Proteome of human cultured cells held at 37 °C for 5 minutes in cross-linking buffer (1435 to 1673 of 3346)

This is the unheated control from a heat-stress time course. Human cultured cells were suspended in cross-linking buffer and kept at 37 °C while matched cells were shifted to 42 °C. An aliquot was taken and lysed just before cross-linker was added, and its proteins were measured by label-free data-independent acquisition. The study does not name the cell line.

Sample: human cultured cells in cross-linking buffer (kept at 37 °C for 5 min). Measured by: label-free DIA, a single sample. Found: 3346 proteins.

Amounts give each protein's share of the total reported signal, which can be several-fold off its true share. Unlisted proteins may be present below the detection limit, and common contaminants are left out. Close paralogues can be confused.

1435. SUCLG1 Succinate--CoA ligase [ADP/GDP-forming] subunit alpha, mitochondrial [80 ppm]
1436. COASY Bifunctional coenzyme A synthase [80 ppm]
1437. AP3M1 AP-3 complex subunit mu-1 [80 ppm]
1438. CAMK2B/CAMK2G Calcium/calmodulin-dependent protein kinase type II subunit beta [80 ppm]
1439. DECR1 2,4-dienoyl-CoA reductase [(3E)-enoyl-CoA-producing], mitochondrial [80 ppm]
1440. GOLGA3 Golgin subfamily A member 3 [80 ppm]
1441. TOR1AIP1 Torsin-1A-interacting protein 1 [80 ppm]
1442. TCEA1 Transcription elongation factor A protein 1 [80 ppm]
1443. ERLIN2/ERLIN1 Erlin-2 [80 ppm]
1444. NADK2 NAD kinase 2, mitochondrial [79 ppm]
1445. ARPC1B Actin-related protein 2/3 complex subunit 1B [79 ppm]
1446. RIN1 Ras and Rab interactor 1 [79 ppm]
1447. NCEH1 Neutral cholesterol ester hydrolase 1 [79 ppm]
1448. PGP Glycerol-3-phosphate phosphatase [79 ppm]
1449. ANXA3 Annexin A3 [79 ppm]
1450. MCMBP Mini-chromosome maintenance complex-binding protein [79 ppm]
1451. POLR2C DNA-directed RNA polymerase II subunit RPB3 [79 ppm]
1452. AAAS Aladin [79 ppm]
1453. RO60 RNA-binding protein RO60 [79 ppm]
1454. CSTF3 Cleavage stimulation factor subunit 3 [79 ppm]
1455. SON Protein SON [78 ppm]
1456. YAP1 Transcriptional coactivator YAP1 [78 ppm]
1457. ARHGAP21 Rho GTPase-activating protein 21 [78 ppm]
1458. PTGES2 Prostaglandin E synthase 2 [78 ppm]
1459. L2HGDH L-2-hydroxyglutarate dehydrogenase, mitochondrial [78 ppm]
1460. PSMG1 Proteasome assembly chaperone 1 [78 ppm]
1461. BRAT1 Integrator complex assembly factor BRAT1 [77 ppm]
1462. GNE Bifunctional UDP-N-acetylglucosamine 2-epimerase/N-acetylmannosamine kinase [77 ppm]
1463. SEC13 Protein SEC13 homolog [77 ppm]
1464. BAX Apoptosis regulator BAX [77 ppm]
1465. FASTKD5 FAST kinase domain-containing protein 5, mitochondrial [77 ppm]
1466. BCKDHA 2-oxoisovalerate dehydrogenase subunit alpha, mitochondrial [77 ppm]
1467. CDK1 Cyclin-dependent kinase 1 [77 ppm]
1468. ACAD10 Acyl-CoA dehydrogenase family member 10 [77 ppm]
1469. DNAJB12 DnaJ homolog subfamily B member 12 [77 ppm]
1470. DPP7 Dipeptidyl peptidase 2 [77 ppm]
1471. NOL3 Nucleolar protein 3 [77 ppm]
1472. BCAT2 Branched-chain-amino-acid aminotransferase, mitochondrial [77 ppm]
1473. UHRF1 E3 ubiquitin-protein ligase UHRF1 [77 ppm]
1474. KLC1/KLC4/KLC2 Kinesin light chain 1 [76 ppm]
1475. NAA80 N-alpha-acetyltransferase 80 [76 ppm]
1476. AK1 Adenylate kinase isoenzyme 1 [76 ppm]
1477. CRKL Crk-like protein [76 ppm]
1478. RIF1 Telomere-associated protein RIF1 [76 ppm]
1479. SEC23B Protein transport protein Sec23B [76 ppm]
1480. NCBP1 Nuclear cap-binding protein subunit 1 [76 ppm]
1481. ECHDC1 Ethylmalonyl-CoA decarboxylase [76 ppm]
1482. UBE2V1/UBE2V2 Ubiquitin-conjugating enzyme E2 variant 1 [76 ppm]
1483. EDC3 Enhancer of mRNA-decapping protein 3 [76 ppm]
1484. FXR2 RNA-binding protein FXR2 [76 ppm]
1485. CLIP1 CAP-Gly domain-containing linker protein 1 [75 ppm]
1486. SGTA Small glutamine-rich tetratricopeptide repeat-containing protein alpha [75 ppm]
1487. HEBP1 Heme-binding protein 1 [75 ppm]
1488. BLVRA Biliverdin reductase A [75 ppm]
1489. COPS7B COP9 signalosome complex subunit 7b [75 ppm]
1490. CNN2 Calponin-2 [75 ppm]
1491. EIF2AK2 Interferon-induced, double-stranded RNA-activated protein kinase [75 ppm]
1492. ALDH1B1 Aldehyde dehydrogenase X, mitochondrial [75 ppm]
1493. CBX3 Chromobox protein homolog 3 [75 ppm]
1494. GALK1 Galactokinase [75 ppm]
1495. DUSP9 Dual specificity protein phosphatase 9 [74 ppm]
1496. FAF2 FAS-associated factor 2 [74 ppm]
1497. FANCI Fanconi anemia group I protein [74 ppm]
1498. PDXDC2P/PDXDC1 Putative pyridoxal-dependent decarboxylase domain-containing protein 2 [74 ppm]
1499. QTRT2 Queuine tRNA-ribosyltransferase accessory subunit 2 [74 ppm]
1500. FAR1 Fatty acyl-CoA reductase 1 [74 ppm]
1501. HAX1 HCLS1-associated protein X-1 [74 ppm]
1502. GCSH Glycine cleavage system H protein, mitochondrial [74 ppm]
1503. MRTO4 mRNA turnover protein 4 homolog [74 ppm]
1504. TBL2 Transducin beta-like protein 2 [74 ppm]
1505. DCTN1 Dynactin subunit 1 [73 ppm]
1506. ERH Enhancer of rudimentary homolog [73 ppm]
1507. CMPK1 UMP-CMP kinase [73 ppm]
1508. PPP1CA Serine/threonine-protein phosphatase PP1-alpha catalytic subunit [73 ppm]
1509. NUP43 Nucleoporin Nup43 [73 ppm]
1510. HACL1 2-hydroxyacyl-CoA lyase 1 [73 ppm]
1511. GPKOW G-patch domain and KOW motifs-containing protein [73 ppm]
1512. ILK Scaffold protein ILK [73 ppm]
1513. SKIC3 Superkiller complex protein 3 [73 ppm]
1514. DDX19A/DDX19B ATP-dependent RNA helicase DDX19A [73 ppm]
1515. BCLAF1 Bcl-2-associated transcription factor 1 [73 ppm]
1516. NOC2L Nucleolar complex protein 2 homolog [72 ppm]
1517. TOR1A Torsin-1A [72 ppm]
1518. USP34 Ubiquitin carboxyl-terminal hydrolase 34 [72 ppm]
1519. NGDN Neuroguidin [72 ppm]
1520. SMARCA2/SMARCA4 SWI/SNF-related matrix-associated actin-dependent regulator of chromatin subfamily A member 2 [72 ppm]
1521. PWP2 Periodic tryptophan protein 2 homolog [72 ppm]
1522. SOAT1 Sterol O-acyltransferase 1 [72 ppm]
1523. DDX4/DDX3Y/DDX3X Probable ATP-dependent RNA helicase DDX4 [72 ppm]
1524. SNCG Gamma-synuclein [72 ppm]
1525. PKN2 Serine/threonine-protein kinase N2 [72 ppm]
1526. CD9 CD9 antigen [71 ppm]
1527. SLK STE20-like serine/threonine-protein kinase [71 ppm]
1528. MRPS28 Small ribosomal subunit protein bS1m [71 ppm]
1529. NUP54 Nucleoporin p54 [71 ppm]
1530. RRM2 Ribonucleoside-diphosphate reductase subunit M2 [71 ppm]
1531. YWHAH 14-3-3 protein eta [71 ppm]
1532. RAF1 RAF proto-oncogene serine/threonine-protein kinase [71 ppm]
1533. NAA25 N-alpha-acetyltransferase 25, NatB auxiliary subunit [71 ppm]
1534. NDUFS7 NADH dehydrogenase [ubiquinone] iron-sulfur protein 7, mitochondrial [71 ppm]
1535. SF3A2 Splicing factor 3A subunit 2 [71 ppm]
1536. POLDIP2 Polymerase delta-interacting protein 2 [71 ppm]
1537. DPM1 Dolichol-phosphate mannosyltransferase subunit 1 [70 ppm]
1538. SENP3 Sentrin-specific protease 3 [70 ppm]
1539. BCCIP BRCA2 and CDKN1A-interacting protein [70 ppm]
1540. SLC25A1 Tricarboxylate transport protein, mitochondrial [70 ppm]
1541. MTREX Exosome RNA helicase MTR4 [70 ppm]
1542. POLD2 DNA polymerase delta subunit 2 [70 ppm]
1543. NUP58 Nucleoporin p58/p45 [70 ppm]
1544. NME1 Nucleoside diphosphate kinase A [70 ppm]
1545. RPAP1 RNA polymerase II-associated protein 1 [69 ppm]
1546. BTF3 Transcription factor BTF3 [69 ppm]
1547. CNPY3 Protein canopy homolog 3 [69 ppm]
1548. MGST3 Glutathione S-transferase 3, mitochondrial [69 ppm]
1549. UTP20 Small subunit processome component 20 homolog [69 ppm]
1550. ARF4 ADP-ribosylation factor 4 [69 ppm]
1551. BANF1 Barrier-to-autointegration factor [69 ppm]
1552. DDX24 ATP-dependent RNA helicase DDX24 [69 ppm]
1553. GSR Glutathione reductase, mitochondrial [69 ppm]
1554. ABHD5 1-acylglycerol-3-phosphate O-acyltransferase ABHD5 [69 ppm]
1555. POLR1D DNA-directed RNA polymerases I and III subunit RPAC2 [69 ppm]
1556. FAM162A Protein FAM162A [68 ppm]
1557. RBM12 RNA-binding protein 12 [68 ppm]
1558. NDUFB9 NADH dehydrogenase [ubiquinone] 1 beta subcomplex subunit 9 [68 ppm]
1559. ECSIT Evolutionarily conserved signaling intermediate in Toll pathway, mitochondrial [68 ppm]
1560. CSRP1 Cysteine and glycine-rich protein 1 [68 ppm]
1561. NCAPG2 Condensin-2 complex subunit G2 [68 ppm]
1562. ADH5 Alcohol dehydrogenase class-3 [68 ppm]
1563. PFDN2 Prefoldin subunit 2 [68 ppm]
1564. SEPTIN10 Septin-10 [68 ppm]
1565. COPS3 COP9 signalosome complex subunit 3 [68 ppm]
1566. PSMD14 26S proteasome non-ATPase regulatory subunit 14 [67 ppm]
1567. NTPCR Cancer-related nucleoside-triphosphatase [67 ppm]
1568. KIF2C Kinesin-like protein KIF2C [67 ppm]
1569. LAMA5 Laminin subunit alpha-5 [67 ppm]
1570. MTX2 Metaxin-2 [67 ppm]
1571. RAB13 Ras-related protein Rab-13 [67 ppm]
1572. ATP2C1 Calcium-transporting ATPase type 2C member 1 [66 ppm]
1573. USP39 Ubiquitin carboxyl-terminal hydrolase 39 [66 ppm]
1574. STK26 Serine/threonine-protein kinase 26 [66 ppm]
1575. USP14 Ubiquitin carboxyl-terminal hydrolase 14 [66 ppm]
1576. STOM Stomatin [66 ppm]
1577. ATP13A1 Endoplasmic reticulum transmembrane helix translocase [66 ppm]
1578. TK1 Thymidine kinase, cytosolic [66 ppm]
1579. DECR2 Peroxisomal 2,4-dienoyl-CoA reductase [(3E)-enoyl-CoA-producing] [66 ppm]
1580. SOD2 Superoxide dismutase [Mn], mitochondrial [66 ppm]
1581. RPF2 Ribosome production factor 2 homolog [66 ppm]
1582. MTA2 Metastasis-associated protein MTA2 [65 ppm]
1583. STK4 Serine/threonine-protein kinase 4 [65 ppm]
1584. MAP2K6 Dual specificity mitogen-activated protein kinase kinase 6 [65 ppm]
1585. ADSL Adenylosuccinate lyase [65 ppm]
1586. MTCH1 Mitochondrial carrier homolog 1 [65 ppm]
1587. LAMB2 Laminin subunit beta-2 [65 ppm]
1588. FXR1 RNA-binding protein FXR1 [65 ppm]
1589. NVL Nuclear valosin-containing protein-like [65 ppm]
1590. PARP4 Protein mono-ADP-ribosyltransferase PARP4 [65 ppm]
1591. DNAJC11 DnaJ homolog subfamily C member 11 [65 ppm]
1592. YBX3/YBX2/YBX1 Y-box-binding protein 3 [65 ppm]
1593. G3BP2 Ras GTPase-activating protein-binding protein 2 [65 ppm]
1594. CUL1 Cullin-1 [65 ppm]
1595. UBQLN2/UBQLN1 Ubiquilin-2 [65 ppm]
1596. NRAS/KRAS GTPase NRas [65 ppm]
1597. UGDH UDP-glucose 6-dehydrogenase [64 ppm]
1598. NUCB2 Nucleobindin-2 [64 ppm]
1599. DHCR7 7-dehydrocholesterol reductase [64 ppm]
1600. C1QBP Complement component 1 Q subcomponent-binding protein, mitochondrial [64 ppm]
1601. CDC42BPB Serine/threonine-protein kinase MRCK beta [64 ppm]
1602. INF2 Inverted formin-2 [64 ppm]
1603. MRPS7 Small ribosomal subunit protein uS7m [64 ppm]
1604. AP1M1 AP-1 complex subunit mu-1 [64 ppm]
1605. FAM98B Protein FAM98B [63 ppm]
1606. XPOT Exportin-T [63 ppm]
1607. CHCHD2P9/CHCHD2 Putative coiled-coil-helix-coiled-coil-helix domain-containing protein CHCHD2P9, mitochondrial [63 ppm]
1608. XPNPEP1 Xaa-Pro aminopeptidase 1 [63 ppm]
1609. BRIX1 Ribosome biogenesis protein BRX1 homolog [63 ppm]
1610. PEG10 Retrotransposon-derived protein PEG10 [63 ppm]
1611. RAB9A Ras-related protein Rab-9A [63 ppm]
1612. MRRF Ribosome-recycling factor, mitochondrial [63 ppm]
1613. SEH1L Nucleoporin SEH1 [63 ppm]
1614. DOCK7 Dedicator of cytokinesis protein 7 [63 ppm]
1615. PRRC2A Protein PRRC2A [63 ppm]
1616. TM9SF4 Transmembrane 9 superfamily member 4 [62 ppm]
1617. RECQL5 ATP-dependent DNA helicase Q5 [62 ppm]
1618. SRP54 Signal recognition particle subunit SRP54 [62 ppm]
1619. GRWD1 Glutamate-rich WD repeat-containing protein 1 [62 ppm]
1620. IFI30 Gamma-interferon-inducible lysosomal thiol reductase [62 ppm]
1621. EML4 Echinoderm microtubule-associated protein-like 4 [62 ppm]
1622. DDX20 Probable ATP-dependent RNA helicase DDX20 [62 ppm]
1623. NUP50 Nuclear pore complex protein Nup50 [62 ppm]
1624. PLD1 Phospholipase D1 [62 ppm]
1625. EIF4H Eukaryotic translation initiation factor 4H [62 ppm]
1626. AP3D1 AP-3 complex subunit delta-1 [62 ppm]
1627. ATP1B1 Sodium/potassium-transporting ATPase subunit beta-1 [62 ppm]
1628. RMDN3 Regulator of microtubule dynamics protein 3 [62 ppm]
1629. UFL1 E3 UFM1-protein ligase 1 [62 ppm]
1630. SART3 Spliceosome associated factor 3, U4/U6 recycling protein [62 ppm]
1631. GPT2 Alanine aminotransferase 2 [62 ppm]
1632. ABCB8 Mitochondrial potassium channel ATP-binding subunit [62 ppm]
1633. LGALS3BP Galectin-3-binding protein [62 ppm]
1634. TMED7 Transmembrane emp24 domain-containing protein 7 [62 ppm]
1635. ATG7 Ubiquitin-like modifier-activating enzyme ATG7 [62 ppm]
1636. PKP3 Plakophilin-3 [62 ppm]
1637. EIF3H Eukaryotic translation initiation factor 3 subunit H [61 ppm]
1638. DYNC1I2 Cytoplasmic dynein 1 intermediate chain 2 [61 ppm]
1639. EEF1E1 Eukaryotic translation elongation factor 1 epsilon-1 [61 ppm]
1640. ARL1 ADP-ribosylation factor-like protein 1 [61 ppm]
1641. PFDN6 Prefoldin subunit 6 [61 ppm]
1642. FCSK L-fucose kinase [61 ppm]
1643. SNRPGP15/SNRPG Putative small nuclear ribonucleoprotein G-like protein 15 [61 ppm]
1644. CD70 CD70 antigen [61 ppm]
1645. SPR Sepiapterin reductase [61 ppm]
1646. WDR44 WD repeat-containing protein 44 [61 ppm]
1647. SLC38A2 Sodium-coupled neutral amino acid symporter 2 [61 ppm]
1648. PCNP PEST proteolytic signal-containing nuclear protein [60 ppm]
1649. RELA Transcription factor p65 [60 ppm]
1650. RCN3 Reticulocalbin-3 [60 ppm]
1651. UBE2O (E3-independent) E2 ubiquitin-conjugating enzyme [60 ppm]
1652. CLU Clusterin [60 ppm]
1653. LIG3 DNA ligase 3 [60 ppm]
1654. DNAJB1 DnaJ homolog subfamily B member 1 [60 ppm]
1655. TNFAIP1 BTB/POZ domain-containing adapter for CUL3-mediated RhoA degradation protein 2 [59 ppm]
1656. EML2 Echinoderm microtubule-associated protein-like 2 [59 ppm]
1657. C4BPA C4b-binding protein alpha chain [59 ppm]
1658. RFC3 Replication factor C subunit 3 [59 ppm]
1659. CLASP1/CLASP2 CLIP-associating protein 1 [59 ppm]
1660. COPS8 COP9 signalosome complex subunit 8 [59 ppm]
1661. ALDH16A1 Aldehyde dehydrogenase family 16 member A1 [59 ppm]
1662. SMARCA1/SMARCA5 SWI/SNF-related matrix-associated actin-dependent regulator of chromatin subfamily A member 1 [59 ppm]
1663. SCARB1 Scavenger receptor class B member 1 [59 ppm]
1664. GCDH Glutaryl-CoA dehydrogenase, mitochondrial [59 ppm]
1665. RAB10 Ras-related protein Rab-10 [59 ppm]
1666. PXN Paxillin [59 ppm]
1667. MCTP2 Multiple C2 and transmembrane domain-containing protein 2 [59 ppm]
1668. MMS19 MMS19 nucleotide excision repair protein homolog [58 ppm]
1669. CARS2 Probable cysteine--tRNA ligase, mitochondrial [58 ppm]
1670. FAM114A1 Protein NOXP20 [58 ppm]
1671. CORO1B Coronin-1B [58 ppm]
1672. SWAP70 Switch-associated protein 70 [58 ppm]
1673. PDXK Pyridoxal kinase [58 ppm]